# Caenorhabditis elegans y62h9a.4 – DUF4362 domain-containing protein

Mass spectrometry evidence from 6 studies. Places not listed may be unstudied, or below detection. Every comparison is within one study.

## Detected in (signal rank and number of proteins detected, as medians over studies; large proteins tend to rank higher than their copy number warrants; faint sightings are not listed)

whole organism — rank 640 of 4400 (2 studies, 290 to 1000)
whole animal — rank 1800 of 4700 (2 studies, 1500 to 2000)

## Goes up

day 6 vs day 0, wild type, in insoluble protein aggregates from Caenorhabditis elegans: 11x (n=3)

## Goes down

rpn-6 RNAi vs empty vector RNAi, in whole day 5 adult Caenorhabditis elegans worms: quantified only in Vector RNAi (n=3)